== LDBPK_350290 Uncharacterized protein, Leishmania donovani ==

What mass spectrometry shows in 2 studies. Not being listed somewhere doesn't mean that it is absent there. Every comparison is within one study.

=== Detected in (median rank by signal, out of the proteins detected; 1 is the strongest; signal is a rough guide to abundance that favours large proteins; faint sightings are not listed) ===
  axenic amastigotes: no. 220 of 2500 (1 study)
  cultured cells: no. 3200 of 5900 (1 study)

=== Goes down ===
  Leishmania donovani ornithine decarboxylase deletion (del-odc) promastigotes | 48 h putrescine starvation vs putrescine-supplemented 0 h | 1.4× (n=3)